Title: Type 1 pili subunit CsuA/B protein (PP_2359) in Pseudomonas putida [Q88KD1]

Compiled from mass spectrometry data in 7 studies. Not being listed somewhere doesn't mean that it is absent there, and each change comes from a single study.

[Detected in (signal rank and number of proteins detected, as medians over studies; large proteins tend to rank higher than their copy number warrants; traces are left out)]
cultured cells [no. 1300 of 2200 (6 studies, 810 to 1500)]

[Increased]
1 g/L isoprenol vs glucose, in Pseudomonas putida KT2440 wild-type cells carrying plasmid pTE518: 2.4× (n=2)
2 g/L isoprenol vs glucose, in Pseudomonas putida KT2440 wild-type cells carrying plasmid pTE518: 5.1× (n=2)
24 h vs 8 h in tubes, in Pseudomonas putida KT2440 engineered strain 2595: 1.6× (n=3)

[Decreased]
L-malate added to D-alanine vs D-alanine alone, in engineered Pseudomonas putida KT2440 strain grown in M9 minimal medium: 6× (n=3)
p-coumarate added to D-alanine and L-malate vs D-alanine and L-malate alone, in engineered Pseudomonas putida KT2440 strain grown in M9 minimal medium: quantified only in alanine + malate (n=3)
0.2 mM NaF vs no NaF in crcB deletion, in Pseudomonas putida KT2440 cells in early exponential growth: 1.9× (n=3)